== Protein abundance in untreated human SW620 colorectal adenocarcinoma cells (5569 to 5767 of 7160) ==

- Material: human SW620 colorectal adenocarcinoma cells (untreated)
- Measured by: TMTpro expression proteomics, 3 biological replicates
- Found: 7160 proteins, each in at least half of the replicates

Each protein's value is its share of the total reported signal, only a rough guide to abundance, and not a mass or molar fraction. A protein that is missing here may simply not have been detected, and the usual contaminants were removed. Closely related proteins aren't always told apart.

- MGRN1, E3 ubiquitin-protein ligase MGRN1 [O60291]  3.2 ppm
- GPAT3, Glycerol-3-phosphate acyltransferase 3 [Q53EU6]  3.2 ppm
- OSBPL2, Oxysterol-binding protein-related protein 2 [Q9H1P3]  3.2 ppm
- NDUFB4, NADH dehydrogenase [ubiquinone] 1 beta subcomplex subunit 4 [O95168]  3.2 ppm
- VKORC1, Vitamin K epoxide reductase complex subunit 1 [Q9BQB6]  3.2 ppm
- CNPY4, Protein canopy homolog 4 [Q8N129]  3.2 ppm
- MYRF, Myelin regulatory factor [Q9Y2G1]  3.2 ppm
- GTSE1, G2 and S phase-expressed protein 1 [Q9NYZ3]  3.2 ppm
- TNRC6A, Trinucleotide repeat-containing gene 6A protein [Q8NDV7]  3.2 ppm
- FAM117B, Protein FAM117B [Q6P1L5]  3.2 ppm
- CCDC88C, Protein Daple [Q9P219]  3.2 ppm
- FOXJ3, Forkhead box protein J3 [Q9UPW0]  3.2 ppm
- ASB6, Ankyrin repeat and SOCS box protein 6 [Q9NWX5]  3.2 ppm
- FHIP1B, FHF complex subunit HOOK-interacting protein 1B [Q8N612]  3.2 ppm
- MOSPD2, Motile sperm domain-containing protein 2 [Q8NHP6]  3.1 ppm
- PEX13, Peroxisomal membrane protein PEX13 [Q92968]  3.1 ppm
- DOCK5, Dedicator of cytokinesis protein 5 [Q9H7D0]  3.1 ppm
- PKIG, cAMP-dependent protein kinase inhibitor gamma [Q9Y2B9]  3.1 ppm
- CHD9, Chromodomain-helicase-DNA-binding protein 9 [Q3L8U1]  3.1 ppm
- RAPH1, Ras-associated and pleckstrin homology domains-containing protein 1 [Q70E73]  3.1 ppm
- PRKD2, Serine/threonine-protein kinase D2 [Q9BZL6]  3.1 ppm
- DXO, Decapping and exoribonuclease protein [O77932]  3.1 ppm
- DNAH8, Dynein axonemal heavy chain 8 [Q96JB1]  3.1 ppm
- ST3GAL2, CMP-N-acetylneuraminate-beta-galactosamide-alpha-2,3-sialyltransferase 2 [Q16842]  3.1 ppm
- UQCRH, Cytochrome b-c1 complex subunit 6, mitochondrial [P07919]  3.1 ppm
- TPCN2, Two pore channel protein 2 [Q8NHX9]  3.1 ppm
- IQGAP3, Ras GTPase-activating-like protein IQGAP3 [Q86VI3]  3.1 ppm
- NSMCE4A, Non-structural maintenance of chromosomes element 4 homolog A [Q9NXX6]  3.1 ppm
- GTPBP6, Putative GTP-binding protein 6 [O43824]  3.1 ppm
- FECH, Ferrochelatase, mitochondrial [P22830]  3.1 ppm
- C1GALT1C1, C1GALT1-specific chaperone 1 [Q96EU7]  3.1 ppm
- FMOD, Fibromodulin [Q06828]  3.1 ppm
- MAN1A1, Mannosyl-oligosaccharide 1,2-alpha-mannosidase IA [P33908]  3.1 ppm
- TMEM115, Transmembrane protein 115 [Q12893]  3.1 ppm
- GLRX2, Glutaredoxin-2, mitochondrial [Q9NS18]  3.1 ppm
- YIF1A, Protein YIF1A [O95070]  3.1 ppm
- SLC30A7, Zinc transporter 7 [Q8NEW0]  3.1 ppm
- CISD3, CDGSH iron-sulfur domain-containing protein 3, mitochondrial [P0C7P0]  3.1 ppm
- PET100, Protein PET100 homolog, mitochondrial [P0DJ07]  3 ppm
- DPH1, 2-(3-amino-3-carboxypropyl)histidine synthase subunit 1 [Q9BZG8]  3 ppm
- C9orf85, Uncharacterized protein C9orf85 [Q96MD7]  3 ppm
- MCM10, Protein MCM10 homolog [Q7L590]  3 ppm
- ABLIM1, Actin-binding LIM protein 1 [O14639]  3 ppm
- ARID3B, AT-rich interactive domain-containing protein 3B [Q8IVW6]  3 ppm
- FGGY, FGGY carbohydrate kinase domain-containing protein [Q96C11]  3 ppm
- TRMT1L, tRNA (guanine(27)-N(2))-dimethyltransferase [Q7Z2T5]  3 ppm
- CLDN11, Claudin-11 [O75508]  3 ppm
- MICA, MHC class I polypeptide-related sequence A [Q29983]  3 ppm
- MED12L, Mediator of RNA polymerase II transcription subunit 12-like protein [Q86YW9]  3 ppm
- LTBP3, Latent-transforming growth factor beta-binding protein 3 [Q9NS15]  3 ppm
- FAM168A, Protein FAM168A [Q92567]  3 ppm
- ORC1, Origin recognition complex subunit 1 [Q13415]  3 ppm
- CHD2, Chromodomain-helicase-DNA-binding protein 2 [O14647]  3 ppm
- YOD1, Ubiquitin thioesterase OTU1 [Q5VVQ6]  3 ppm
- CENPK, Centromere protein K [Q9BS16]  3 ppm
- GORAB, RAB6-interacting golgin [Q5T7V8]  3 ppm
- MCM8, DNA helicase MCM8 [Q9UJA3]  3 ppm
- CHMP4C, Charged multivesicular body protein 4c [Q96CF2]  3 ppm
- STAP2, Signal-transducing adaptor protein 2 [Q9UGK3]  3 ppm
- AIRIM, AFG2-interacting ribosome maturation factor [Q9NX04]  3 ppm
- TUBGCP4, Gamma-tubulin complex component 4 [Q9UGJ1]  3 ppm
- FAM241B, Protein FAM241B [Q96D05]  3 ppm
- NT5C3B, 7-methylguanosine phosphate-specific 5'-nucleotidase [Q969T7]  3 ppm
- LPCAT4, Lysophospholipid acyltransferase LPCAT4 [Q643R3]  3 ppm
- FGFR4, Fibroblast growth factor receptor 4 [P22455]  3 ppm
- KCT2, Keratinocyte-associated transmembrane protein 2 [Q8NC54]  3 ppm
- JMY, Junction-mediating and -regulatory protein [Q8N9B5]  3 ppm
- MLLT6, Protein AF-17 [P55198]  3 ppm
- PRKAA2, 5'-AMP-activated protein kinase catalytic subunit alpha-2 [P54646]  3 ppm
- WARS2, Tryptophan--tRNA ligase, mitochondrial [Q9UGM6]  3 ppm
- DTD2, D-aminoacyl-tRNA deacylase 2 [Q96FN9]  3 ppm
- FBLN1, Fibulin-1 [P23142]  3 ppm
- KBTBD4, Kelch repeat and BTB domain-containing protein 4 [Q9NVX7]  3 ppm
- TMEM59, Transmembrane protein 59 [Q9BXS4]  2.9 ppm
- NAV2, Neuron navigator 2 [Q8IVL1]  2.9 ppm
- NEB, Nebulin [P20929]  2.9 ppm
- ASCC2, Activating signal cointegrator 1 complex subunit 2 [Q9H1I8]  2.9 ppm
- ATP11A, Phospholipid-transporting ATPase IH [P98196]  2.9 ppm
- PDE4DIP, Myomegalin [Q5VU43]  2.9 ppm
- CGREF1, Cell growth regulator with EF hand domain protein 1 [Q99674]  2.9 ppm
- LYRM1, LYR motif-containing protein 1 [O43325]  2.9 ppm
- SERINC1, Serine incorporator 1 [Q9NRX5]  2.9 ppm
- SAMD9, Sterile alpha motif domain-containing protein 9 [Q5K651]  2.9 ppm
- ALG2, Alpha-1,3/1,6-mannosyltransferase ALG2 [Q9H553]  2.9 ppm
- MXRA7, Matrix-remodeling-associated protein 7 [P84157]  2.9 ppm
- STAG1, Cohesin subunit SA-1 [Q8WVM7]  2.9 ppm
- NDUFV3, NADH dehydrogenase [ubiquinone] flavoprotein 3, mitochondrial [P56181]  2.9 ppm
- SORBS3, Vinexin [O60504]  2.9 ppm
- ENKD1, Enkurin domain-containing protein 1 [Q9H0I2]  2.9 ppm
- COX7C, Cytochrome c oxidase subunit 7C, mitochondrial [P15954]  2.9 ppm
- OSBPL1A, Oxysterol-binding protein-related protein 1 [Q9BXW6]  2.9 ppm
- POLR2J, DNA-directed RNA polymerase II subunit RPB11-a [P52435]  2.9 ppm
- EOLA2, Protein EOLA2 [Q96DE9]  2.9 ppm
- RETREG2, Reticulophagy regulator 2 [Q8NC44]  2.9 ppm
- ANKRD50, Ankyrin repeat domain-containing protein 50 [Q9ULJ7]  2.9 ppm
- UXS1, UDP-glucuronic acid decarboxylase 1 [Q8NBZ7]  2.9 ppm
- NUDT12, NAD-capped RNA hydrolase NUDT12 [Q9BQG2]  2.9 ppm
- TYSND1, Peroxisomal leader peptide-processing protease [Q2T9J0]  2.9 ppm
- METTL21A, Protein N-lysine methyltransferase METTL21A [Q8WXB1]  2.8 ppm
- SLC38A9, Neutral amino acid transporter 9 [Q8NBW4]  2.8 ppm
- NCOA3, Nuclear receptor coactivator 3 [Q9Y6Q9]  2.8 ppm
- FANCE, Fanconi anemia group E protein [Q9HB96]  2.8 ppm
- E2F5, Transcription factor E2F5 [Q15329]  2.8 ppm
- SBF2, Myotubularin-related protein 13 [Q86WG5]  2.8 ppm
- SKA1, SKA complex subunit 1 [Q96BD8]  2.8 ppm
- KLHL11, Kelch-like protein 11 [Q9NVR0]  2.8 ppm
- BCORL1, BCL-6 corepressor-like protein 1 [Q5H9F3]  2.8 ppm
- SUMF1, Formylglycine-generating enzyme [Q8NBK3]  2.8 ppm
- CRTC2, CREB-regulated transcription coactivator 2 [Q53ET0]  2.8 ppm
- COA5, Cytochrome c oxidase assembly factor 5 [Q86WW8]  2.8 ppm
- ERICH1, Glutamate-rich protein 1 [Q86X53]  2.8 ppm
- ZNF48, Zinc finger protein 48 [Q96MX3]  2.8 ppm
- FAM3A, Protein FAM3A [P98173]  2.8 ppm
- EPM2AIP1, EPM2A-interacting protein 1 [Q7L775]  2.8 ppm
- AMMECR1, Nuclear protein AMMECR1 [Q9Y4X0]  2.8 ppm
- SLC17A5, Sialin [Q9NRA2]  2.8 ppm
- CTSH, Pro-cathepsin H [P09668]  2.8 ppm
- EVI5, Ecotropic viral integration site 5 protein homolog [O60447]  2.8 ppm
- AGPAT1, 1-acyl-sn-glycerol-3-phosphate acyltransferase alpha [Q99943]  2.8 ppm
- NOMO1, BOS complex subunit NOMO1 [Q15155]  2.8 ppm
- AKAP10, A-kinase anchor protein 10, mitochondrial [O43572]  2.8 ppm
- STARD13, StAR-related lipid transfer protein 13 [Q9Y3M8]  2.8 ppm
- PHF21A, PHD finger protein 21A [Q96BD5]  2.8 ppm
- DDX59, Probable ATP-dependent RNA helicase DDX59 [Q5T1V6]  2.8 ppm
- ELP5, Elongator complex protein 5 [Q8TE02]  2.8 ppm
- DNA2, DNA replication ATP-dependent helicase/nuclease DNA2 [P51530]  2.8 ppm
- EGLN1, Egl nine homolog 1 [Q9GZT9]  2.8 ppm
- IFT122, Intraflagellar transport protein 122 homolog [Q9HBG6]  2.8 ppm
- CDYL, Chromodomain Y-like protein [Q9Y232]  2.8 ppm
- SCNM1, Sodium channel modifier 1 [Q9BWG6]  2.8 ppm
- TYW3, tRNA wybutosine-synthesizing protein 3 homolog [Q6IPR3]  2.8 ppm
- CDT1, DNA replication factor Cdt1 [Q9H211]  2.8 ppm
- CDC26, Anaphase-promoting complex subunit CDC26 [Q8NHZ8]  2.8 ppm
- HPS6, BLOC-2 complex member HPS6 [Q86YV9]  2.8 ppm
- GTF2H2C, General transcription factor IIH subunit 2-like protein [Q6P1K8]  2.8 ppm
- YBEY, Endoribonuclease YbeY [P58557]  2.8 ppm
- L3MBTL2, Lethal(3)malignant brain tumor-like protein 2 [Q969R5]  2.8 ppm
- BLTP3A, Bridge-like lipid transfer protein family member 3A [Q6BDS2]  2.8 ppm
- ARMH3, Armadillo-like helical domain-containing protein 3 [Q5T2E6]  2.7 ppm
- MCRIP1, Mapk-regulated corepressor-interacting protein 1 [C9JLW8]  2.7 ppm
- SULT1C2, Sulfotransferase 1C2 [O00338]  2.7 ppm
- PLEKHA2, Pleckstrin homology domain-containing family A member 2 [Q9HB19]  2.7 ppm
- PAPOLG, Poly(A) polymerase gamma [Q9BWT3]  2.7 ppm
- KANSL2, KAT8 regulatory NSL complex subunit 2 [Q9H9L4]  2.7 ppm
- ZNF668, Zinc finger protein 668 [Q96K58]  2.7 ppm
- PBX2, Pre-B-cell leukemia transcription factor 2 [P40425]  2.7 ppm
- SMIM26, Small integral membrane protein 26 [A0A096LP01]  2.7 ppm
- NDUFS7, NADH dehydrogenase [ubiquinone] iron-sulfur protein 7, mitochondrial [O75251]  2.7 ppm
- MCOLN1, Mucolipin-1 [Q9GZU1]  2.7 ppm
- ADIRF, Adipogenesis regulatory factor [Q15847]  2.7 ppm
- AKR1B10, Aldo-keto reductase family 1 member B10 [O60218]  2.7 ppm
- PLEK2, Pleckstrin-2 [Q9NYT0]  2.7 ppm
- S100A8, Protein S100-A8 [P05109]  2.7 ppm
- CLIC3, Chloride intracellular channel protein 3 [O95833]  2.7 ppm
- BRD1, Bromodomain-containing protein 1 [O95696]  2.7 ppm
- PUS10, tRNA pseudouridine synthase Pus10 [Q3MIT2]  2.7 ppm
- AGAP1, Arf-GAP with GTPase, ANK repeat and PH domain-containing protein 1 [Q9UPQ3]  2.7 ppm
- MSL2, E3 ubiquitin-protein ligase MSL2 [Q9HCI7]  2.7 ppm
- CLDND1, Claudin domain-containing protein 1 [Q9NY35]  2.7 ppm
- ZBTB33, Transcriptional regulator Kaiso [Q86T24]  2.7 ppm
- ZNF146, Zinc finger protein OZF [Q15072]  2.7 ppm
- TBPL1, TATA box-binding protein-like 1 [P62380]  2.7 ppm
- RRN3, RNA polymerase I-specific transcription initiation factor RRN3 [Q9NYV6]  2.7 ppm
- FKBPL, FK506-binding protein-like [Q9UIM3]  2.7 ppm
- RBL2, Retinoblastoma-like protein 2 [Q08999]  2.7 ppm
- SUPT4H1, Transcription elongation factor SPT4 [P63272]  2.7 ppm
- SELENOI, Ethanolaminephosphotransferase 1 [Q9C0D9]  2.7 ppm
- NAV1, Neuron navigator 1 [Q8NEY1]  2.7 ppm
- ZMYND11, Zinc finger MYND domain-containing protein 11 [Q15326]  2.7 ppm
- MAPRE3, Microtubule-associated protein RP/EB family member 3 [Q9UPY8]  2.7 ppm
- TRIM21, E3 ubiquitin-protein ligase TRIM21 [P19474]  2.7 ppm
- DCAKD, Dephospho-CoA kinase domain-containing protein [Q8WVC6]  2.7 ppm
- CCNDBP1, Cyclin-D1-binding protein 1 [O95273]  2.7 ppm
- CCDC174, Coiled-coil domain-containing protein 174 [Q6PII3]  2.7 ppm
- ZNF687, Zinc finger protein 687 [Q8N1G0]  2.7 ppm
- SIRT2, NAD-dependent protein deacetylase sirtuin-2 [Q8IXJ6]  2.7 ppm
- PDK1, [Pyruvate dehydrogenase (acetyl-transferring)] kinase isozyme 1, mitochondrial [Q15118]  2.7 ppm
- WDR73, Integrator complex assembly factor WDR73 [Q6P4I2]  2.7 ppm
- AFMID, Kynurenine formamidase [Q63HM1]  2.7 ppm
- MTA3, Metastasis-associated protein MTA3 [Q9BTC8]  2.7 ppm
- UBE2L5, Ubiquitin-conjugating enzyme E2 L5 [A0A1B0GUS4]  2.6 ppm
- CHD7, Chromodomain-helicase-DNA-binding protein 7 [Q9P2D1]  2.6 ppm
- COMMD10, COMM domain-containing protein 10 [Q9Y6G5]  2.6 ppm
- MED29, Mediator of RNA polymerase II transcription subunit 29 [Q9NX70]  2.6 ppm
- PLEKHO2, Pleckstrin homology domain-containing family O member 2 [Q8TD55]  2.6 ppm
- KPTN, KICSTOR complex protein kaptin [Q9Y664]  2.6 ppm
- MUL1, Mitochondrial ubiquitin ligase activator of NFKB 1 [Q969V5]  2.6 ppm
- BTD, Biotinidase [P43251]  2.6 ppm
- SLC35C1, GDP-fucose transporter 1 [Q96A29]  2.6 ppm
- PTEN, Phosphatidylinositol 3,4,5-trisphosphate 3-phosphatase and dual-specificity protein phosphatase PTEN [P60484]  2.6 ppm
- CDA, Cytidine deaminase [P32320]  2.6 ppm
- NAAA, N-acylethanolamine-hydrolyzing acid amidase [Q02083]  2.6 ppm
- PLEKHA1, Pleckstrin homology domain-containing family A member 1 [Q9HB21]  2.6 ppm
- MED14, Mediator of RNA polymerase II transcription subunit 14 [O60244]  2.6 ppm
- C12orf57, Protein C10 [Q99622]  2.6 ppm
- RPP21, Ribonuclease P protein subunit p21 [Q9H633]  2.6 ppm
- MCL1, Induced myeloid leukemia cell differentiation protein Mcl-1 [Q07820]  2.6 ppm
- LLGL1, Lethal(2) giant larvae protein homolog 1 [Q15334]  2.6 ppm
- BOLA1, BolA-like protein 1 [Q9Y3E2]  2.6 ppm